== DKK1 – Dickkopf-related protein 1, Homo sapiens [O94907] ==

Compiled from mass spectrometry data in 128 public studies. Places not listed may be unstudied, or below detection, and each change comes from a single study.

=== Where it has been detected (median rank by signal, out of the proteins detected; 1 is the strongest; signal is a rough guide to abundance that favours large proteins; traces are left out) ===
- amniotic fluid  rank 300 of 1800 (1 study)
- NP/inner annulus fibrosus  rank 290 of 990 (1 study)
- 3D intestinal model  rank 380 of 1100 (1 study)
- intervertebral disc  rank 470 of 1400 (1 study)
- SUIT-2 cells  rank 710 of 2500 (1 study)
- prostate cancer cells  rank 1100 of 4500 (2 studies, 320 to 1800)
- nucleus pulposus  rank 510 of 830 (1 study)
- differentiated SH-SY5Y cells  rank 640 of 1300 (1 study)
- outer annulus fibrosus  rank 730 of 1500 (1 study)
- 3D bone model  rank 1100 of 3300 (1 study)
- foreskin fibroblasts  rank 1700 of 7200 (1 study)
- inner annulus fibrosus  rank 610 of 970 (1 study)
- 3D intestinal model (Homo sapiens with Entamoeba histolytica)  rank 770 of 1200 (1 study)
- alveolar type 2 epithelial cells  rank 1200 of 2600 (1 study)
- uterine fluid  rank 1300 of 2400 (1 study)
- U251 cells  rank 2200 of 5400 (1 study)
- HPAC cells  rank 1500 of 2400 (1 study)
- cancer cell lines  rank 2600 of 7300 (1 study)
- AsPC-1 cells  rank 1600 of 2500 (1 study)
- MDA-MB-231 cells  rank 2500 of 5900 (7 studies, 1400 to 5500)
- PC-3 cells  rank 2900 of 7000 (4 studies, 760 to 3900)
- Caco-2 cells (Homo sapiens with Severe acute respiratory syndrome coronavirus 2)  rank 3000 of 7400 (1 study)
- Caco-2 cells  rank 3000 of 7400 (1 study)
- MFM223 and MDA-MB-231 cells  rank 3000 of 6900 (1 study)
- A549-ACE2 cells (Homo sapiens with Severe acute respiratory syndrome coronavirus 2)  rank 2800 of 5700 (1 study)
- skin fibroblasts  rank 2400 of 4100 (3 studies, 1300 to 5000)
- A549-ACE2 cells (Homo sapiens with Severe acute respiratory syndrome-related coronavirus)  rank 2900 of 5700 (1 study)
- blood outgrowth endothelial cells  rank 3600 of 8300 (1 study)
- SCC13 cells  rank 2600 of 4400 (1 study)
- A549-ACE2 cells  rank 3000 of 5700 (1 study)
- gingival fibroblasts (Homo sapiens with Human alphaherpesvirus 1)  rank 2900 of 5200 (1 study)
- soleus muscle  rank 3100 of 5800 (1 study)
- luminal progenitor cells  rank 3200 of 5800 (1 study)
- EBC-1 cells  rank 3000 of 5000 (2 studies, 2000 to 3900)
- myotubes  rank 2900 of 4800 (1 study)
- SK-N-BE(2) cells  rank 3700 of 7600 (1 study)
- blood platelets  rank 2800 of 4100 (1 study)
- lymphoma cell lines  rank 4100 of 9100 (1 study)
- metastatic pancreatic ductal adenocarcinoma tumor  rank 3600 of 7000 (1 study)
- HCT116 cells  rank 3800 of 7400 (5 studies, 2100 to 5000)
- HepG2 cells  rank 3900 of 7700 (3 studies, 2700 to 5200)
- A549 cells  rank 3700 of 6400 (9 studies, middle half 2200 to 4100)
- BJ-5ta cells  rank 3800 of 6400 (1 study)
- A549-hACE2 cells (Homo sapiens with Severe acute respiratory syndrome coronavirus 2)  rank 4000 of 6700 (1 study)
- A549-hACE2 cells  rank 4100 of 6700 (1 study)
- cardiac endothelial cells  rank 4600 of 8400 (1 study)
- Calu-3 cells  rank 4300 of 7400 (1 study)
- PANC-1 cells  rank 4100 of 6600 (5 studies, 1200 to 4400)
- A549 cells (Homo sapiens with Simian adenovirus Y25 with Severe acute respiratory syndrome coronavirus 2)  rank 4100 of 6400 (1 study)
- Hep3B2.1-7 cells  rank 4200 of 6600 (1 study)
- BLM cells  rank 4500 of 7700 (1 study)
- SH-SY5Y cells  rank 4800 of 8400 (4 studies, 4500 to 6500)
- aortic endothelial cells  rank 4900 of 8600 (1 study)
- embryonic stem cells  rank 5100 of 8900 (1 study)
- mesangial cells  rank 4500 of 6800 (1 study)
- fibroblasts (Homo sapiens with Murine respirovirus)  rank 4700 of 7300 (1 study)
- fibroblasts  rank 4800 of 7300 (1 study)
- valve interstitial cells  rank 4900 of 7600 (1 study)
- Calu-3 cells (Homo sapiens with Severe acute respiratory syndrome coronavirus 2)  rank 4900 of 7400 (1 study)
- HUVEC  rank 5300 of 8500 (1 study)
- brain endothelial cells  rank 5500 of 8500 (1 study)
- NCI-H1975 cells  rank 5300 of 7900 (1 study)
- embryoid bodies  rank 5700 of 8900 (1 study)
- liver endothelial cells  rank 5500 of 8400 (1 study)
- Huh7 cells  rank 5700 of 9000 (2 studies, 4200 to 7300)
- A375 cells  rank 5900 of 9000 (1 study)
- iPSC-derived cardiomyocytes  rank 6900 of 11000 (1 study)

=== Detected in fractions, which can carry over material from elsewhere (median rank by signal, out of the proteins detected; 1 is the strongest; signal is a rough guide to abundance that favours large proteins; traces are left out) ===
- Kelly cells, culture medium  rank 33 of 690 (1 study)
- SW1573 cells, culture medium  rank 61 of 970 (1 study)
- A549 cells, culture medium  rank 110 of 2900 (2 studies, 100 to 120)
- N/TERT keratinocytes, culture medium  rank 76 of 740 (1 study)
- prostate cancer cells, culture medium  rank 170 of 3600 (2 studies, 110 to 230)
- BxPC-3 cells, culture medium  rank 160 of 2600 (1 study)
- NB-19 cells, culture medium  rank 94 of 750 (1 study)
- J82 cells, extracellular matrix  rank 71 of 430 (1 study)
- H2228 cells, culture medium  rank 140 of 1300 (1 study)
- colorectal cancer cell lines, culture medium  rank 300 of 4100 (1 study)
- PANC-1 cells, culture medium  rank 260 of 2800 (1 study)
- MIA PaCa-2 cells, culture medium  rank 250 of 2600 (1 study)
- MCF-7 cells, extracellular vesicles  rank 250 of 2400 (2 studies, 150 to 340)
- HS-5 cells, culture medium  rank 220 of 1900 (1 study)
- HUVEC, culture medium  rank 280 of 3100 (1 study)
- T24 cells, extracellular matrix  rank 150 of 880 (1 study)
- HaCaT cells, culture medium  rank 190 of 1300 (1 study)
- pancreatic ductal adenocarcinoma cells, secretome  rank 340 of 3100 (1 study)
- ASC52telo cells, extracellular vesicles  rank 390 of 3700 (1 study)
- keratinocytes, culture medium  rank 260 of 1600 (1 study)
- HCC4011 cells, culture medium  rank 210 of 850 (1 study)
- ARPE-19 cells, extracellular vesicles  rank 340 of 1700 (1 study)
- HepG2 cells, culture medium  rank 270 of 1100 (1 study)
- H1975 cells, culture medium  rank 250 of 920 (2 studies, 150 to 350)
- RPE-1 cells, cell-derived extracellular matrix  rank 310 of 1200 (1 study)
- WI-26 fibroblasts, culture medium  rank 440 of 2000 (1 study)
- pancreatic cancer cell lines, culture medium  rank 550 of 2900 (2 studies, 240 to 860)
- HCT116 cells, culture medium  rank 520 of 2500 (1 study)
- cancer-associated fibroblasts, culture medium  rank 730 of 4100 (1 study)
- brain microvascular endothelial cells, extracellular vesicles  rank 620 of 2900 (1 study)
- lung cancer cell lines, culture medium  rank 790 of 4100 (1 study)
- pancreatic stellate cells, culture medium  rank 590 of 2100 (1 study)
- iPSC-derived cardiac fibroblast matrix, decellularized extracellular matrix  rank 1600 of 5700 (1 study)

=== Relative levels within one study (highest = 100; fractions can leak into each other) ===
- pleura cancer cell lines 100, prostate cancer cell lines 80, autonomic ganglia cancer cell lines 59, pancreas cancer cell lines 48, down to haematopoietic and lymphoid cancer cell lines 6
- BT-549 cells 100, HCC1954 cells 70, LCC2 cells 69, MCF7 cells 54, down to SK-BR-3 cells 31
- HCC38 cells 100, MCF7 cells 31, MDA-MB-157 cells 26, CAL-51 cells 24, down to HCC1419 cells 15
- foreskin fibroblasts 100, embryoid bodies 15, induced pluripotent stem cells 9
- HT-29 cells 100, induced pluripotent stem cells 7, RKO cells 4
- foreskin fibroblasts 100, embryoid bodies 16, embryonic stem cells 10
- foreskin fibroblasts 100, embryoid bodies 20, embryonic stem cells 19
- NCI-H1975 cells culture medium 100, NCI-H1437 cells culture medium 44, NCI-H23 cells culture medium 14

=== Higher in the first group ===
- dexamethasone (1 µM, 48 h) vs untreated [human A549 lung adenocarcinoma cells]: 3.3x (n=4)
- doxycycline-induced EWSR1-FLI1 knockdown vs untreated [human A673 Ewing sarcoma cells with doxycycline-inducible EWSR1-FLI1 shRNA]: 4.6x (n=3)
- STM METTL3 inhibitor vs DMSO [cultured human cells]: 1.3x (n=4)
- leader vs follower subpopulation [conditioned medium of human H1299 leader subpopulation cells vs conditioned medium of human H1299 follower subpopulation cells]: 8.5x (n=4)
- rosiglitazone vs solvent control [adipocytes differentiated in culture from stromal vascular fraction cells of human subcutaneous adipose tissue]: 1.8x (n=7)
- embryoid body differentiation vs undifferentiated stem cells [embryoid bodies differentiated from human H9 embryonic stem cells vs human H9 embryonic stem cells]: 1.5x (n=3)
- doxycycline-induced EWSR1-FLI1 knockdown vs untreated [human EW-1 Ewing sarcoma cells with doxycycline-inducible EWSR1-FLI1 shRNA]: 3x (n=3)
- doxycycline-induced EWSR1-FLI1 knockdown vs untreated [human EW-22 Ewing sarcoma cells with doxycycline-inducible EWSR1-FLI1 shRNA]: 13x (n=3)
- IL-1β vs vehicle control [culture medium of human HaCaT keratinocytes]: 1.8x (n=5)
- auxin-induced UPF1 depletion (24 h) vs DMSO [human HCT116 cells with auxin-inducible degron-tagged UPF1]: 1.6x (n=4)
- MG132 vs DMSO in complete medium [human HEK293T cells]: quantified only in MG132 complete (n=4)
- MLN4924 vs DMSO in complete medium [human HEK293T cells]: quantified only in MLN complete (n=4)
- MG132 vs DMSO in cysteine-free medium [human HEK293T cells]: quantified only in MG132 cys-free (n=4)
- JMJD5 knockout vs wild type [human HepG2 cells]: 2.2x (n=3)
- MG132 (from 2 h after infection) vs no MG132, in vaccinia virus infection at 12 h [human HFFF-TERT fibroblasts]: 1.4x (n=3)
- day 4 of differentiation vs day 0 iPSCs [human Ff-I01 iPSCs differentiated into hepatocyte-like cells in 2D culture]: 12x (n=2)
- day 7 of differentiation vs day 0 iPSCs [human Ff-I01 iPSCs differentiated into hepatocyte-like cells in 2D culture]: 6.6x (n=3)
- day 9 of differentiation vs day 0 iPSCs [human Ff-I01 iPSCs differentiated into hepatocyte-like cells in 2D culture]: 3.7x (n=3)
- day 11 of differentiation vs day 0 iPSCs [human Ff-I01 iPSCs differentiated into hepatocyte-like cells in 2D culture]: 5x (n=3); this study has 2 more such comparisons
- pitavastatin (24 h) vs DMSO, in BRAF-inhibitor resistant cells [human K029A melanoma cells]: 1.5x (n=3)
- chronic BRAF-inhibitor resistant vs parental, both DMSO-treated [human K029A melanoma cells]: 16x (n=3)
- long-term estrogen-deprived (LTED) cells in their own estrogen-free medium vs parental cells in normal medium [human MCF7 breast cancer cells]: 3.6x (n=3)
- tamoxifen-resistant (TAMR) cells with 4-hydroxytamoxifen vs parental cells in normal medium [human MCF7 breast cancer cells]: 3.5x (n=3)
- long-term estrogen deprivation vs parental regular medium [human MCF7 breast cancer cells]: 5.7x (n=3)
- doxycycline-induced EWSR1-FLI1 knockdown vs untreated [human MHH-ES-1 Ewing sarcoma cells with doxycycline-inducible EWSR1-FLI1 shRNA]: 14x (n=3)
- 12 h after enzymatic dissociation vs undissociated monolayer [human induced pluripotent stem cell-derived retinal pigment epithelium monolayers]: 3.1x (n=3)
- 48 h after enzymatic dissociation vs undissociated monolayer [human induced pluripotent stem cell-derived retinal pigment epithelium monolayers]: 2.7x (n=3)
- 10 µM TBBPA vs DMSO (8 days) [in vitro differentiated human SGBS adipocytes]: 2.4x (n=4)
- 10 µM TCBPA vs DMSO (8 days) [in vitro differentiated human SGBS adipocytes]: 1.6x (n=4)
- retinoic acid in 10% FBS for 6 days vs undifferentiated [human SH-SY5Y neuroblastoma cells]: 4.2x (n=3)
- retinoic acid then retinoic acid plus TPA in 10% FBS for 6 days vs undifferentiated [human SH-SY5Y neuroblastoma cells]: 4.4x (n=3)
- retinoic acid in 3% FBS for 6 days vs undifferentiated [human SH-SY5Y neuroblastoma cells]: 3.2x (n=3)
- retinoic acid then retinoic acid plus TPA in 3% FBS for 6 days vs undifferentiated [human SH-SY5Y neuroblastoma cells]: 6.6x (n=3)
- doxycycline-induced EWSR1-FLI1 knockdown vs untreated [human TC-32 Ewing sarcoma cells with doxycycline-inducible EWSR1-FLI1 shRNA]: 6.4x (n=3)
- 10 µM L41 (72 h) vs untreated [human U251 glioblastoma cells]: 1.8x (n=3)
- temozolomide for 10 days vs untreated [human U251 glioblastoma cells under continuous temozolomide treatment]: 2.4x (n=5)
- temozolomide for 13 days vs untreated [human U251 glioblastoma cells under continuous temozolomide treatment]: 1.8x (n=5)

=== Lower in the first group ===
- actinomycin D + nutlin-3a vs untreated [human A549 lung carcinoma cells (lysate)]: 1.9x (n=3)
- bleomycin (60 ug/mL, 72 h) vs DMSO control [human A549 lung adenocarcinoma cells]: 1.5x (n=5)
- tubercidin vs DMSO, SARS-CoV infected [human A549-ACE2 cells]: 1.6x (n=4)
- tubercidin vs DMSO, SARS-CoV-2 infected [human A549-ACE2 cells]: 2.4x (n=4)
- LPS (24 h) vs untreated [differentiated polarized monolayers of human ARPE-19 cells]: 1.5x (n=3)
- SARS-CoV-2 infection (24 h) vs mock [human Calu-3 cells]: 1.5x (n=3)
- FBL knockdown vs scrambled control, 96 h [cultured human cells]: 1.5x (n=3)
- STM METTL3 inhibitor vs DMSO [secreted proteins in conditioned medium of cultured human cells]: 1.9x (n=4)
- Sendai virus (8 h) vs uninfected [human fibroblast cells]: 1.4x (n=2)
- 40 µM berberine vs DMSO control [human HCT116 colon cancer cells]: quantified only in control (n=3, technical repeats)
- auxin-induced UPF1 depletion (15 h) vs DMSO [human HCT116 cells with auxin-inducible degron-tagged UPF1]: 1.5x (n=5)
- 10 µM DUBTAC A1 (48 h) vs DMSO [human Huh7 cells]: 1.8x (n=3)
- DMAG-17 (3 days) vs untreated [proliferative early-passage human IMR90 lung fibroblasts]: 1.7x (n=3)
- iPSC 201B7 vs parental dermal fibroblasts [human induced pluripotent stem cells 201B7 vs human dermal fibroblasts HDF1388 in culture]: quantified only in Fibroblasts (n=3)
- pitavastatin plus GGPP vs pitavastatin alone, in BRAF-inhibitor resistant cells [human K029A melanoma cells]: 1.6x (n=3)
- TGF-β1 (48 h) vs untreated [culture medium of human kidney PDGFRβ+ mesenchymal cells]: 1.6x (n=3)
- TGFb vs serum-free medium alone [human LX2 hepatic stellate cells]: 2.1x (n=3)
- TGF-β1 vs untreated [human LX-2 hepatic stellate cell line lysates]: 3.1x (n=6)
- TGF-β1 vs untreated [conditioned medium of human LX-2 hepatic stellate cell line]: 2.9x (n=4)
- STARD7 shRNA knockdown vs control shRNA [human MCF7 breast cancer cells]: 1.7x (n=3)
- palbociclib (7 days) vs DMSO [serum-free culture medium of human MDA-MB-231 breast cancer cells]: 1.5x (n=3)
- CASP3 shRNA vs scrambled shRNA, 3 days after transduction [human MDA-MB-231 breast cancer cells]: 1.4x (n=2)
- radioresistant vs parental (radiosensitive) [human MDA-MB-231 triple-negative breast cancer cells]: 1.8x (n=3)
- MMP15 siRNA vs control siRNA [conditioned medium of human MIA PaCa-2 cells]: 2x (n=3)
- IGF1 supplementation vs none, day 3 of differentiation [primary human myotubes differentiated in culture from skeletal muscle myoblasts in serum-free medium]: 3.2x (n=4)
- day 10 vs day 1 of differentiation, without IGF1 [primary human myotubes differentiated in culture from skeletal muscle myoblasts in serum-free medium]: 3.6x (n=4)
- day 10 vs day 1 of differentiation, with IGF1 [primary human myotubes differentiated in culture from skeletal muscle myoblasts in serum-free medium]: 12x (n=4)
- vvDD-IL15 vaccinia virus infection vs mock [human PANC-1 pancreatic carcinoma cells]: 1.7x (n=4)
- vvDD-IL2 vaccinia virus infection vs mock [human PANC-1 pancreatic carcinoma cells]: 1.5x (n=4)
- SHP099 vs DMSO [conditioned medium of human pancreatic stellate cells]: 2x (n=3)
- compound T (48 h) vs DMSO [human PC3 cells]: 2.7x (n=3)
- rosiglitazone vs DMSO (8 days) [in vitro differentiated human SGBS adipocytes]: 1.9x (n=3)
- 10 µM TCBPS vs DMSO (8 days) [in vitro differentiated human SGBS adipocytes]: 1.5x (n=4)
- differentiation for 10 days vs undifferentiated, wild type [human SH-SY5Y neuroblastoma cells]: quantified only in WT undifferentiated (n=3)

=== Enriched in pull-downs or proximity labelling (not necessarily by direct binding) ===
- StcE E447D pull-down vs unenriched lysate [StcE E447D mucin pull-downs from human Capan-2 pancreatic cancer cell lysate vs human Capan-2 pancreatic cancer cell lysate]: 1300x (n=3)

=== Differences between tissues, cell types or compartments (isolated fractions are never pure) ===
- blood outgrowth endothelial cells vs umbilical vein endothelial cells, both untreated [Homo sapiens]: 2.3x higher (n=3)
- fibroblasts vs iPSCs [Homo sapiens]: 9.1x higher (n=3)
- foreskin fibroblasts vs H9 embryonic stem cells [Homo sapiens]: 9.8x higher (n=3)
- foreskin fibroblasts vs HS980 embryonic stem cells [Homo sapiens]: 4.3x higher (n=3)
- HT-29 cells vs iPSCs [Homo sapiens]: 14x higher (n=3)